Tissue interface around Staphylococcus aureus kidney abscesses versus distant cortex in mice, 10 days post infection

In mice with systemic Staphylococcus aureus infection, kidney abscesses are surrounded by a zone where host tissue meets the lesion. At 10 days, this interface and renal cortex away from the abscesses were sampled from sections by microLESA and compared by label-free LC-MS/MS. The differences largely reflect how much of each region is immune infiltrate versus tubular epithelium.

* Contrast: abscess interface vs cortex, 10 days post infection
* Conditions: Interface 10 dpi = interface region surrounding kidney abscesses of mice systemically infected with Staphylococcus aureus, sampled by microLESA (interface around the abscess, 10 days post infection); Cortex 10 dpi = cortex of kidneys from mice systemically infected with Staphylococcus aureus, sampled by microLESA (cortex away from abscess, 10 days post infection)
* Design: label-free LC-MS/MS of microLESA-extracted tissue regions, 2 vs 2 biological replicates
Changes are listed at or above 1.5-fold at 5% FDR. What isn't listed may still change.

Of 1084 proteins tested, 23 were higher and 111 lower in “Interface 10 dpi” than in “Cortex 10 dpi”.

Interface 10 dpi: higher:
Gene,Fold,Replicates agreeing
S100a9,300-fold,2/2
Anxa1,69-fold,2/2
Arhgdib,60-fold,2/2
Hcls1,38-fold,2/2
Hmgb2,32-fold,2/2
Coro1a,31-fold,2/2
Pygl,27-fold,2/2
Lta4h,25-fold,2/2
Chil3,22-fold,2/2
Pdia6,20-fold,2/2
Iqgap1,16-fold,2/2
Snd1,14-fold,2/2
Marcks,13-fold,2/2
Anxa3,13-fold,2/2
Arpc2,12-fold,2/2
Vim,9.8-fold,2/2
Pfn1,9.6-fold,2/2
Cap1,8.5-fold,2/2
H2ac6/Hist1h2ap/Hist1h2an/…,8-fold,2/2
Pkm,7.7-fold,2/2
Cotl1,6.1-fold,2/2
Fgb,6.1-fold,2/2
H1-1,5.9-fold,2/2

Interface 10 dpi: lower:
Symbol,Fold,Replicates agreeing
Atp1b1,89-fold,2/2
Pc,77-fold,2/2
Aldob,56-fold,2/2
Sord,48-fold,2/2
Pecr,45-fold,2/2
Lrp2,42-fold,2/2
Ehhadh,40-fold,2/2
Vil1,36-fold,2/2
Gsta1/Gsta2,36-fold,2/2
Aldh5a1,30-fold,2/2
Tkfc,22-fold,2/2
Fxyd2,19-fold,2/2
Pccb,17-fold,2/2
Suclg2,16-fold,2/2
Clybl,15-fold,2/2
Aldh1l1,15-fold,2/2
Oplah,14-fold,2/2
Aldh4a1,13-fold,2/2
Abhd14b,13-fold,2/2
Tst,13-fold,2/2
Uqcrb,12-fold,2/2
Cryz,11-fold,2/2
Fah,11-fold,2/2
Ndufs4,10-fold,2/2
Cox5b,10-fold,2/2
Decr1,10-fold,2/2
Ndufs3,9.8-fold,2/2
Ldhb,9.5-fold,2/2
Hibadh,9.3-fold,2/2
Acy3,9.2-fold,2/2
Got2,8.9-fold,2/2
Pklr,8.8-fold,2/2
Acads,8.7-fold,2/2
Mmut,8.3-fold,2/2
Ndufb3,8.3-fold,2/2
Pter,8.2-fold,2/2
Acadm,8.1-fold,2/2
Cda,7.9-fold,2/2
Cat,7.7-fold,2/2
Ndrg1,7.6-fold,2/2
Apoo,7.4-fold,2/2
Cbr1,7.3-fold,2/2
Aco1,6.9-fold,2/2
Hbb-b1,6.3-fold,2/2
Hba,5.7-fold,2/2
Acsf3,5.5-fold,2/2
Slc25a13,5.1-fold,2/2
Rmdn3,5-fold,2/2
Echdc2,4.6-fold,2/2

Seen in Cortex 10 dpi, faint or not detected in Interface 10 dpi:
Symbol,Replicates detected
Keg1,2/2
Acsm2,2/2
Gpd1,2/2
Slc4a4,2/2
Glyat,2/2
Ndufb7,2/2
Calb1,2/2
Mccc1,2/2
Slc27a2,2/2
Q91V76,2/2
Pah,2/2
Abcg2,2/2
Atp6v1b1,2/2
Gstz1,2/2
Pbld1,2/2
Ckmt1,2/2
Bdh2,2/2
Tinag,2/2
Gipc2,2/2
Slc12a1,2/2
Aass,2/2
Acnat1,2/2
Dhrs4,2/2
Hsdl2,2/2
Acss1,2/2
Serpina1c/Serpina1a,2/2
Acad10,2/2
Hsd3b4,2/2
Amacr,2/2
Pls1,2/2
Pck1,2/2
Gclc,2/2
Fmo1,2/2
Shmt1,2/2
Vwa8,2/2
Cubn,2/2
Ces2c,2/2
Atp6v0a4,2/2
Aldh8a1,2/2
Sptb,2/2
Hsd17b8,2/2
Auh,2/2
Aif1l,2/2
Mccc2,2/2
Cluh,2/2
Ugt3a2,2/2
Hoga1,2/2
Crat,2/2
Mrrf,2/2
Gprc5c,2/2
Dmgdh,2/2
Acad11,2/2
Agt,2/2
Elob,2/2
Glyctk,2/2
Ttc38,2/2
Cbr4,2/2
Mme,2/2
Plekha7,2/2
Ado,2/2
Ndufb5,2/2
Kyat3,2/2

The interface is dominated by leukocyte proteins, with S100-A9 showing the largest rise, alongside annexin A1, Rho GDP-dissociation inhibitor 2 and coronin-1A, so by this stage it closely resembles the abscess itself. Proximal tubule markers such as megalin (Lrp2), aldolase B, villin-1 and pyruvate carboxylase are strongly reduced, along with subunits of respiratory complex I.